Os01g0841600, Os01g0841600 protein in Oryza sativa

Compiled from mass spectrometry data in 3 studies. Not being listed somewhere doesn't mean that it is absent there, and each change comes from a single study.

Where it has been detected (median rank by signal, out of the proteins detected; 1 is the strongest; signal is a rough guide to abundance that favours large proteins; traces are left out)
seed | rank 290 of 6000 (1 study)
cultured cells | rank 460 of 1900 (1 study)
leaf | rank 3500 of 7000 (2 studies, 3100 to 3900)

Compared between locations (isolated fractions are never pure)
seed vs leaf, in Oryza sativa: 26× higher (n=3)